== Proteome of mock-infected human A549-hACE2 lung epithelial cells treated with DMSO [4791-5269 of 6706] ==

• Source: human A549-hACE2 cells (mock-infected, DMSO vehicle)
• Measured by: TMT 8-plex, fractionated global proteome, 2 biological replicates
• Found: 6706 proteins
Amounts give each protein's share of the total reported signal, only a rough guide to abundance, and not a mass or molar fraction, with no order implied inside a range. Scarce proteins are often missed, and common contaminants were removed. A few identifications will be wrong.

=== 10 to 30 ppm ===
• ABHD16A, Phosphatidylserine lipase ABHD16A
• ABHD17B, Alpha/beta hydrolase domain-containing protein 17B
• ABI2, Abl interactor 2
• ABT1, Activator of basal transcription 1
• ADAM15, Disintegrin and metalloproteinase domain-containing protein 15
• AGPAT2, 1-acyl-sn-glycerol-3-phosphate acyltransferase beta
• AGTPBP1, Cytosolic carboxypeptidase 1
• AHCYL2, Adenosylhomocysteinase 3
• AHR, Aryl hydrocarbon receptor
• AK6, Adenylate kinase isoenzyme 6
• AKT3, RAC-gamma serine/threonine-protein kinase
• ALAS1, 5-aminolevulinate synthase, non-specific, mitochondrial
• ALG3, Dol-P-Man:Man(5)GlcNAc(2)-PP-Dol alpha-1,3-mannosyltransferase
• ALG8, Dolichyl pyrophosphate Glc1Man9GlcNAc2 alpha-1,3-glucosyltransferase
• ALKBH6, Probable RNA/DNA demethylase ALKBH6
• AMDHD1, Probable imidazolonepropionase
• AMDHD2, N-acetylglucosamine-6-phosphate deacetylase
• ANAPC10, Anaphase-promoting complex subunit 10
• ANKIB1, Ankyrin repeat and IBR domain-containing protein 1
• ANKMY2, Ankyrin repeat and MYND domain-containing protein 2
• ANKRD16, Ankyrin repeat domain-containing protein 16
• ANKRD27, Ankyrin repeat domain-containing protein 27
• AP4B1, AP-4 complex subunit beta-1
• AP4M1, AP-4 complex subunit mu-1
• ARFRP1, ADP-ribosylation factor-related protein 1
• ARHGEF11, Rho guanine nucleotide exchange factor 11
• ARK2N, Protein ARK2N
• ARNT, Aryl hydrocarbon receptor nuclear translocator
• ARRDC1, Arrestin domain-containing protein 1
• ARSA, Arylsulfatase A
• ARSB, Arylsulfatase B
• ASAP1, Arf-GAP with SH3 domain, ANK repeat and PH domain-containing protein 1
• ASB9, Ankyrin repeat and SOCS box protein 9
• ATL1, Atlastin-1
• ATP11C, Phospholipid-transporting ATPase IG
• ATP6AP2, Renin receptor
• ATR, Serine/threonine-protein kinase ATR
• B2M, Beta-2-microglobulin
• B3GALT6, Beta-1,3-galactosyltransferase 6
• B4GALT4, Beta-1,4-galactosyltransferase 4
• B4GALT5, Beta-1,4-galactosyltransferase 5
• BAK1, Bcl-2 homologous antagonist/killer
• BBX, HMG box transcription factor BBX
• BCKDK, Branched-chain alpha-ketoacid dehydrogenase kinase
• BET1L, BET1-like protein
• BLM, RecQ-like DNA helicase BLM
• BLOC1S2, Biogenesis of lysosome-related organelles complex 1 subunit 2
• BLOC1S3, Biogenesis of lysosome-related organelles complex 1 subunit 3
• BNIP2, BCL2/adenovirus E1B 19 kDa protein-interacting protein 2
• BOD1, Biorientation of chromosomes in cell division protein 1
• BPGM, Bisphosphoglycerate mutase
• BRAP, BRCA1-associated protein
• BRD7, Bromodomain-containing protein 7
• C18orf32, UPF0729 protein C18orf32
• C19orf25, UPF0449 protein C19orf25
• C19orf47, Uncharacterized protein C19orf47
• C2orf49, Ashwin
• C2orf76, UPF0538 protein C2orf76
• C3orf38, Uncharacterized protein C3orf38
• C5orf24, UPF0461 protein C5orf24
• C7orf25, UPF0415 protein C7orf25
• CACTIN, Splicing factor Cactin
• CACUL1, CDK2-associated and cullin domain-containing protein 1
• CAMLG, Guided entry of tail-anchored proteins factor CAMLG
• CARS
• CASP2, Caspase-2
• CASP9, Caspase-9
• CBR4, 3-oxoacyl-[acyl-carrier-protein] reductase
• CBS, Cystathionine beta-synthase
• CBX4, E3 SUMO-protein ligase CBX4
• CCDC134, Coiled-coil domain-containing protein 134
• CCDC186, Coiled-coil domain-containing protein 186
• CCDC50, Coiled-coil domain-containing protein 50
• CCDC7/ENOX1, Coiled-coil domain-containing protein 7
• CCNB2, G2/mitotic-specific cyclin-B2
• CD320, CD320 antigen
• CD58, Lymphocyte function-associated antigen 3
• CD99, CD99 antigen
• CDC26, Anaphase-promoting complex subunit CDC26
• CDC34, Ubiquitin-conjugating enzyme E2 R1
• CDC45, Cell division control protein 45 homolog
• CDK13, Cyclin-dependent kinase 13
• CDK5RAP1, Mitochondrial tRNA methylthiotransferase CDK5RAP1
• CDR2L, Cerebellar degeneration-related protein 2-like
• CEBPZOS, Protein CEBPZOS
• CENPI, Centromere protein I
• CENPS, Centromere protein S
• CENPX, Centromere protein X
• CEP85, Centrosomal protein of 85 kDa
• CETN3, Centrin-3
• CHCHD5, Coiled-coil-helix-coiled-coil-helix domain-containing protein 5
• CHEK1, Serine/threonine-protein kinase Chk1
• CHEK2, Serine/threonine-protein kinase Chk2
• CHKA, Choline kinase alpha
• CHMP4C, Charged multivesicular body protein 4c
• CHN1, N-chimaerin
• CHRAC1, Chromatin accessibility complex protein 1
• CISD3, CDGSH iron-sulfur domain-containing protein 3, mitochondrial
• CLASRP, CLK4-associating serine/arginine rich protein
• CLN5, Bis(monoacylglycero)phosphate synthase CLN5
• CNOT11, CCR4-NOT transcription complex subunit 11
• CNPY4, Protein canopy homolog 4
• COA4, Cytochrome c oxidase assembly factor 4 homolog, mitochondrial
• COL18A1, Collagen alpha-1(XVIII) chain
• COMMD1, COMM domain-containing protein 1
• COMMD5, COMM domain-containing protein 5
• COMTD1, Catechol O-methyltransferase domain-containing protein 1
• COX11, Cytochrome c oxidase assembly protein COX11, mitochondrial
• COX15, Heme A synthase COX15
• CPM, Carboxypeptidase M
• CROCC, Rootletin
• CROT, Peroxisomal carnitine O-octanoyltransferase
• CRYBG3, Very large A-kinase anchor protein
• CRYL1, Lambda-crystallin homolog
• CRYM, Ketimine reductase mu-crystallin
• CTIF, CBP80/20-dependent translation initiation factor
• CWC15, Spliceosome-associated protein CWC15 homolog
• CXCL5, C-X-C motif chemokine 5
• CYP1B1, Cytochrome P450 1B1
• CYTH2, Cytohesin-2
• DAGLB, Diacylglycerol lipase-beta
• DCAF11, DDB1- and CUL4-associated factor 11
• DEGS1, Sphingolipid delta(4)-desaturase DES1
• DESI1, Desumoylating isopeptidase 1
• DHRS2, Dehydrogenase/reductase SDR family member 2, mitochondrial
• DIS3L, DIS3-like exonuclease 1
• DMAC1, Distal membrane-arm assembly complex protein 1
• DMAC2L, ATP synthase subunit s, mitochondrial
• DMTN, Dematin
• DMXL1, DmX-like protein 1
• DNAH5, Dynein axonemal heavy chain 5
• DNAJC17, DnaJ homolog subfamily C member 17
• DOHH, Deoxyhypusine hydroxylase
• DPM3, Dolichol-phosphate mannosyltransferase subunit 3
• DPP7, Dipeptidyl peptidase 2
• DPY30, Protein dpy-30 homolog
• DSCC1, Sister chromatid cohesion protein DCC1
• DYNLL2, Dynein light chain 2, cytoplasmic
• DYNLT3, Dynein light chain Tctex-type 3
• EDEM2, ER degradation-enhancing alpha-mannosidase-like protein 2
• EDEM3, ER degradation-enhancing alpha-mannosidase-like protein 3
• EHD3, EH domain-containing protein 3
• EHMT1, Histone-lysine N-methyltransferase EHMT1
• ELOVL1, Very long chain fatty acid elongase 1
• EML3, Echinoderm microtubule-associated protein-like 3
• ENDOG, Endonuclease G, mitochondrial
• ENTPD6, Ectonucleoside triphosphate diphosphohydrolase 6
• ERCC5, DNA excision repair protein ERCC-5
• ERF, ETS domain-containing transcription factor ERF
• ERICH5, Glutamate-rich protein 5
• EXT2, Exostosin-2
• F8A1, 40-kDa huntingtin-associated protein
• FADD, FAS-associated death domain protein
• FAS, Tumor necrosis factor receptor superfamily member 6
• FASTKD1, FAST kinase domain-containing protein 1, mitochondrial
• FBLL1, RNA 2'-O-methyltransferase FBLL1
• FBXO30, F-box only protein 30
• FBXO6, F-box only protein 6
• FCF1, rRNA-processing protein FCF1 homolog
• FITM2, Acyl-coenzyme A diphosphatase FITM2
• FMNL2, Formin-like protein 2
• FOSL2, Fos-related antigen 2
• FRA10AC1, Protein FRA10AC1
• FSAF1, 40S small subunit processome assembly factor 1
• FTSJ1, tRNA (cytidine(32)/guanosine(34)-2'-O)-methyltransferase
• FUNDC2, FUN14 domain-containing protein 2
• FYTTD1, UAP56-interacting factor
• GABRB3, Gamma-aminobutyric acid receptor subunit beta-3
• GATD1, Glutamine amidotransferase-like class 1 domain-containing protein 1
• GATM, Glycine amidinotransferase, mitochondrial
• GCA, Grancalcin
• GDE1, Glycerophosphodiester phosphodiesterase 1
• GEMIN2, Gem-associated protein 2
• GGACT, Gamma-glutamylaminecyclotransferase
• GINS2, DNA replication complex GINS protein PSF2
• GLOD4, Glyoxalase domain containing 4
• GNB4, Guanine nucleotide-binding protein subunit beta-4
• GON7, EKC/KEOPS complex subunit GON7
• GORASP1, Golgi reassembly-stacking protein 1
• GPAT3, Glycerol-3-phosphate acyltransferase 3
• GPS2, G protein pathway suppressor 2
• GTF2H2C/GTF2H2, General transcription factor IIH subunit 2-like protein
• GUF1, Translation factor GUF1, mitochondrial
• H2AC21, Histone H2A type 2-B
• HABP4, Intracellular hyaluronan-binding protein 4
• HDAC7, Histone deacetylase 7
• HDDC3, Guanosine-3',5'-bis(diphosphate) 3'-pyrophosphohydrolase MESH1
• HELZ, Probable helicase with zinc finger domain
• HLCS, Biotin--protein ligase
• HMGN5, High mobility group nucleosome-binding domain-containing protein 5
• HSCB, Iron-sulfur cluster co-chaperone protein HscB
• IFNGR1, Interferon gamma receptor 1
• IFT25, Intraflagellar transport protein 25 homolog
• IGF2, Insulin-like growth factor 2
• INCENP, Inner centromere protein
• INO80, Chromatin-remodeling ATPase INO80
• INPP4B, Inositol polyphosphate 4-phosphatase type II
• INPP5A, Inositol polyphosphate-5-phosphatase A
• INTS12, Integrator complex subunit 12
• INTS8, Integrator complex subunit 8
• IRAK1, Interleukin-1 receptor-associated kinase 1
• ISG15, Ubiquitin-like protein ISG15
• ISG20, Interferon-stimulated gene 20 kDa protein
• ITGA5, Integrin alpha-5
• ITPK1, Inositol-tetrakisphosphate 1-kinase
• JADE1, Protein Jade-1
• KATNAL1, Katanin p60 ATPase-containing subunit A-like 1
• KCT2, Keratinocyte-associated transmembrane protein 2
• KCTD18, BTB/POZ domain-containing protein KCTD18
• KIAA1217, Sickle tail protein homolog
• KLHL11, Kelch-like protein 11
• KSR1, Kinase suppressor of Ras 1
• L3HYPDH, Trans-3-hydroxy-L-proline dehydratase
• LIG4, DNA ligase 4
• LRP10, Low-density lipoprotein receptor-related protein 10
• LSM7, U6 snRNA-associated Sm-like protein LSm7
• LTBR, Tumor necrosis factor receptor superfamily member 3
• MAN1B1, Endoplasmic reticulum mannosyl-oligosaccharide 1,2-alpha-mannosidase
• MAP4K3, Mitogen-activated protein kinase kinase kinase kinase 3
• MARF1, Meiosis regulator and mRNA stability factor 1
• MAZ, Myc-associated zinc finger protein
• MEAF6, Chromatin modification-related protein MEAF6
• MED27, Mediator of RNA polymerase II transcription subunit 27
• MED28, Mediator of RNA polymerase II transcription subunit 28
• MEN1, Menin
• METTL18, Histidine protein methyltransferase 1 homolog
• METTL5, rRNA N(6)-adenosine-methyltransferase METTL5
• MGA, MAX gene-associated protein
• MICAL1, [F-actin]-monooxygenase MICAL1
• MICALL2, MICAL-like protein 2
• MMGT1, ER membrane protein complex subunit 5
• MNAT1, CDK-activating kinase assembly factor MAT1
• MRPL21, Large ribosomal subunit protein bL21m
• MRPL27, Large ribosomal subunit protein bL27m
• MRPL42, Large ribosomal subunit protein mL42
• MRPL51, Large ribosomal subunit protein mL51
• MRPL52, Large ribosomal subunit protein mL52
• MRPL55, Large ribosomal subunit protein mL55
• MRPS24, Small ribosomal subunit protein uS3m
• MRPS33, Small ribosomal subunit protein mS33
• MSMO1, Methylsterol monooxygenase 1
• MSRB3, Methionine-R-sulfoxide reductase B3
• MT-ND1, NADH-ubiquinone oxidoreductase chain 1
• MTERF4, Transcription termination factor 4, mitochondrial
• MTIF3, Translation initiation factor IF-3, mitochondrial
• MTMR2, Phosphatidylinositol-3,5-bisphosphate 3-phosphatase MTMR2
• MTR, Methionine synthase
• MTX3, Metaxin-3
• MYD88, Myeloid differentiation primary response protein MyD88
• MYO1D, Unconventional myosin-Id
• MYORG, Myogenesis-regulating glycosidase
• N4BP1, NEDD4-binding protein 1
• NAGLU, Alpha-N-acetylglucosaminidase
• NAPRT, Nicotinate phosphoribosyltransferase
• NARF, Nuclear prelamin A recognition factor
• NDRG2, Protein NDRG2
• NDUFA3, NADH dehydrogenase [ubiquinone] 1 alpha subcomplex subunit 3
• NDUFB8, NADH dehydrogenase [ubiquinone] 1 beta subcomplex subunit 8, mitochondrial
• NECAP1, Adaptin ear-binding coat-associated protein 1
• NEURL4, Neuralized-like protein 4
• NFKBIB, NF-kappa-B inhibitor beta
• NFRKB, Nuclear factor related to kappa-B-binding protein
• NGRN, Neugrin
• NMT2, Glycylpeptide N-tetradecanoyltransferase 2
• NOM1, Nucleolar MIF4G domain-containing protein 1
• NR2C2, Nuclear receptor subfamily 2 group C member 2
• NRAS, GTPase NRas
• NSD1, Histone-lysine N-methyltransferase, H3 lysine-36 specific
• NSMAF, Protein FAN
• NUDT18, 8-oxo-dGDP phosphatase NUDT18
• NUDT4/NUDT4B/NUDT10, Diphosphoinositol polyphosphate phosphohydrolase 2
• NXT1, NTF2-related export protein 1
• OSBPL2, Oxysterol-binding protein-related protein 2
• OVCA2, Esterase OVCA2
• P2RX4, P2X purinoceptor 4
• PAIP2, Polyadenylate-binding protein-interacting protein 2
• PALMD, Palmdelphin
• PARL, Presenilin-associated rhomboid-like protein, mitochondrial
• PARVB, Beta-parvin
• PATJ, InaD-like protein
• PCDH9, Protocadherin-9
• PDCD2, Programmed cell death protein 2
• PDXP, Chronophin
• PEG10, Retrotransposon-derived protein PEG10
• PEX16, Peroxisomal membrane protein PEX16
• PHACTR4, Phosphatase and actin regulator 4
• PHF2, Lysine-specific demethylase PHF2
• PIAS1, E3 SUMO-protein ligase PIAS1
• PIGH, Phosphatidylinositol N-acetylglucosaminyltransferase subunit H
• PIGU, GPI-anchor transamidase component PIGU
• PIK3R2, Phosphatidylinositol 3-kinase regulatory subunit beta
• PINX1, PIN2/TERF1-interacting telomerase inhibitor 1
• PIPSL, Putative PIP5K1A and PSMD4-like protein
• PKP4, Plakophilin-4
• PLEKHA7, Pleckstrin homology domain-containing family A member 7
• PLPP2, Phospholipid phosphatase 2
• PMF1, Polyamine-modulated factor 1
• PMM1, Phosphomannomutase 1
• PMS2, Mismatch repair endonuclease PMS2
• POGLUT3, Protein O-glucosyltransferase 3
• POLR1D, DNA-directed RNA polymerases I and III subunit RPAC2
• POLR1H, DNA-directed RNA polymerase I subunit RPA12
• POLR2M, DNA-directed RNA polymerase II subunit GRINL1A
• POP4, Ribonuclease P protein subunit p29
• PPCDC, Phosphopantothenoylcysteine decarboxylase
• PPP1R37, Protein phosphatase 1 regulatory subunit 37
• PRCP, Lysosomal Pro-X carboxypeptidase
• PRKCE, Protein kinase C epsilon type
• PRKD2, Serine/threonine-protein kinase D2
• PRMT7, Protein arginine N-methyltransferase 7
• PRR12, Proline-rich protein 12
• PSEN1, Presenilin-1
• PTDSS1, Phosphatidylserine synthase 1
• PTDSS2, Phosphatidylserine synthase 2
• PTGR3, Prostaglandin reductase 3
• PTTG1IP, Pituitary tumor-transforming gene 1 protein-interacting protein
• PUDP, Pseudouridine-5'-phosphatase
• RAB11FIP5, Rab11 family-interacting protein 5
• RAB27A, Ras-related protein Rab-27A
• RAB29, Ras-related protein Rab-7L1
• RAB2B, Ras-related protein Rab-2B
• RAB5IF, GEL complex subunit OPTI
• RAD1, Cell cycle checkpoint protein RAD1
• RAD51C, DNA repair protein RAD51 homolog 3
• RALBP1, RalA-binding protein 1
• RALGAPA2, Ral GTPase-activating protein subunit alpha-2
• RAP2B, Ras-related protein Rap-2b
• RAPGEF2, Rap guanine nucleotide exchange factor 2
• RBM15B, Putative RNA-binding protein 15B
• RBPJ, Recombining binding protein suppressor of hairless
• RELL1, RELT-like protein 1
• RETREG2, Reticulophagy regulator 2
• RIC8B, Chaperone Ric-8B
• RINT1, RAD50-interacting protein 1
• RLIG1, RNA ligase 1
• RMND5A, E3 ubiquitin-protein transferase RMND5A
• RNF126, E3 ubiquitin-protein ligase RNF126
• ROBO1, Roundabout homolog 1
• ROMO1, Reactive oxygen species modulator 1
• RPA2, Replication protein A 32 kDa subunit
• RPF1, Ribosome production factor 1
• RPIA, Ribose-5-phosphate isomerase
• RPL37, Large ribosomal subunit protein eL37
• RPP14, Ribonuclease P protein subunit p14
• RPP25, Ribonuclease P protein subunit p25
• RPUSD3, Mitochondrial mRNA pseudouridine synthase RPUSD3
• RRAS2, Ras-related protein R-Ras2
• RSBN1L, Lysine-specific demethylase RSBN1L
• RSPRY1, RING finger and SPRY domain-containing protein 1
• RTN3, Reticulon-3
• RTN4RL2, Reticulon-4 receptor-like 2
• RYBP, RING1 and YY1-binding protein
• SAMD11, Sterile alpha motif domain-containing protein 11
• SAP130, Histone deacetylase complex subunit SAP130
• SCAMP4, Secretory carrier-associated membrane protein 4
• SCO2, Protein SCO2 homolog, mitochondrial
• SCRN3, Secernin-3
• SDF2, Stromal cell-derived factor 2
• SDHAF2, Succinate dehydrogenase assembly factor 2, mitochondrial
• SEMA3B, Semaphorin-3B
• SENP8, Sentrin-specific protease 8
• SETD1A, Histone-lysine N-methyltransferase SETD1A
• SETX, Probable helicase senataxin
• SF3B5, Splicing factor 3B subunit 5
• SGTB, Small glutamine-rich tetratricopeptide repeat-containing protein beta
• SH3D19, SH3 domain-containing protein 19
• SHARPIN, Sharpin
• SHFL, Shiftless antiviral inhibitor of ribosomal frameshifting protein
• SHKBP1, SH3KBP1-binding protein 1
• SHPK, Sedoheptulokinase
• SIAE, Sialate O-acetylesterase
• SLC12A6, Solute carrier family 12 member 6
• SLC17A5, Sialin
• SLC22A5, Organic cation/carnitine transporter 2
• SLC29A1, Equilibrative nucleoside transporter 1
• SLC39A11, Zinc transporter ZIP11
• SLC39A7, Zinc transporter SLC39A7
• SLC45A4, Solute carrier family 45 member 4
• SLC49A4, Solute carrier family 49 member 4
• SLC9A8, Sodium/hydrogen exchanger 8
• SMAD3, Mothers against decapentaplegic homolog 3
• SMG5, Nonsense-mediated mRNA decay factor SMG5
• SMIM26, Small integral membrane protein 26
• SNAPIN, SNARE-associated protein Snapin
• SNX33, Sorting nexin-33
• SORT1, Sortilin
• SPAG5, Sperm-associated antigen 5
• SPATA20, Spermatogenesis-associated protein 20
• SPPL2A, Signal peptide peptidase-like 2A
• SPRYD7, SPRY domain-containing protein 7
• SPTY2D1, Protein SPT2 homolog
• SSR3, Translocon-associated protein subunit gamma
• STARD3NL, STARD3 N-terminal-like protein
• STEAP3, Metalloreductase STEAP3
• STK25, Serine/threonine-protein kinase 25
• STK32C, Serine/threonine-protein kinase 32C
• SUDS3, Sin3 histone deacetylase corepressor complex component SDS3
• SULT1A4/SULT1A3, Sulfotransferase 1A4
• SYNGR3, Synaptogyrin-3
• SYNJ2, Synaptojanin-2
• SYT1/SYT2, Synaptotagmin-1
• SYVN1, E3 ubiquitin-protein ligase synoviolin
• TAF6, Transcription initiation factor TFIID subunit 6
• TBC1D24, TBC1 domain family member 24
• TBP/TBPL2, TATA-box-binding protein
• TDRD3, Tudor domain-containing protein 3
• TENT4B, Terminal nucleotidyltransferase 4B
• TGFBR1, TGF-beta receptor type-1
• THAP11, THAP domain-containing protein 11
• TJAP1, Tight junction-associated protein 1
• TLE1/TLE4, Transducin-like enhancer protein 1
• TMBIM6, Bax inhibitor 1
• TMEM115, Transmembrane protein 115
• TMEM179B, Transmembrane protein 179B
• TMEM223, Transmembrane protein 223
• TMEM245, Transmembrane protein 245
• TMEM41B, Transmembrane protein 41B
• TMEM87B, Transmembrane protein 87B
• TMUB2, Transmembrane and ubiquitin-like domain-containing protein 2
• TNIP1, TNFAIP3-interacting protein 1
• TOB1, Protein Tob1
• TOMM20, Mitochondrial import receptor subunit TOM20 homolog
• TOMM6, Mitochondrial import receptor subunit TOM6 homolog
• TPP1, Tripeptidyl-peptidase 1
• TPRG1L, Tumor protein p63-regulated gene 1-like protein
• TRAFD1, TRAF-type zinc finger domain-containing protein 1
• TRAPPC13, Trafficking protein particle complex subunit 13
• TRAPPC6A, Trafficking protein particle complex subunit 6A
• TRAPPC9, Trafficking protein particle complex subunit 9
• TRIM11, E3 ubiquitin-protein ligase TRIM11
• TRIM41, E3 ubiquitin-protein ligase TRIM41
• TRIM9, E3 ubiquitin-protein ligase TRIM9
• TRIP6, Thyroid receptor-interacting protein 6
• TRMT1, tRNA (guanine(26)-N(2))-dimethyltransferase
• TRUB2, Pseudouridylate synthase TRUB2, mitochondrial
• TSEN15, tRNA-splicing endonuclease subunit Sen15
• TSKU, Tsukushi
• TSPAN13/TSPAN31, Tetraspanin-13
• TSPAN14, Tetraspanin-14
• TSPAN15, Tetraspanin-15
• TSPAN3, Tetraspanin-3
• TSPAN4, Tetraspanin-4
• TSPAN6, Tetraspanin-6
• TSPYL5, Testis-specific Y-encoded-like protein 5
• TSR3, 18S rRNA aminocarboxypropyltransferase
• TSSC4, U5 small nuclear ribonucleoprotein TSSC4
• TTC39C, Tetratricopeptide repeat protein 39C
• TTI2, TELO2-interacting protein 2
• TTYH3, Protein tweety homolog 3
• TYSND1, Peroxisomal leader peptide-processing protease
• UBL7, Ubiquitin-like protein 7
• UBR3, E3 ubiquitin-protein ligase UBR3
• UGGT2, UDP-glucose:glycoprotein glucosyltransferase 2
• UPRT, Uracil phosphoribosyltransferase homolog
• VARS2, Valine--tRNA ligase, mitochondrial
• VAV2, Guanine nucleotide exchange factor VAV2
• VMP1, Vacuole membrane protein 1
• VPS26C, Vacuolar protein sorting-associated protein 26C
• WARS2, Tryptophan--tRNA ligase, mitochondrial
• WDR81, WD repeat-containing protein 81
• WDR83, WD repeat domain-containing protein 83
• WDR89, WD repeat-containing protein 89
• WRN, Bifunctional 3'-5' exonuclease/ATP-dependent helicase WRN
• XXYLT1, Xyloside xylosyltransferase 1
• XYLB, Xylulose kinase
• YBEY, Endoribonuclease YbeY
• YIPF5, Protein YIPF5
• YIPF6, Protein YIPF6
• ZCCHC3, Zinc finger CCHC domain-containing protein 3
• ZDHHC3, Palmitoyltransferase ZDHHC3
• ZFAND1, AN1-type zinc finger protein 1
• ZFAND5, AN1-type zinc finger protein 5
• ZFAND6, AN1-type zinc finger protein 6
• ZFYVE1, Zinc finger FYVE domain-containing protein 1
• ZNF143, Zinc finger protein 143
• ZNF346, Zinc finger protein 346
• ZNF451, E3 SUMO-protein ligase ZNF451
• ZNF574, Zinc finger protein 574
• ZNF579, Zinc finger protein 579